Clostridioides difficile CD630_07060 – 4fe-4s binding domain protein

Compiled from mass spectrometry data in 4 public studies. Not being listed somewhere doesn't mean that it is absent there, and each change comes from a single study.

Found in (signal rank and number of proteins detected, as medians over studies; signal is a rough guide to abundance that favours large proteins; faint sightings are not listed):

cultured cells | no. 640 of 1600 (3 studies, 390 to 1000)
cultured cells (Clostridioides difficile with Agathobacter rectalis) | no. 880 of 1700 (1 study)

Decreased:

spores vs vegetative cells [spores of Clostridioides difficile 630 vs vegetative cells of Clostridioides difficile 630 grown in culture]: 5.4-fold (n=3)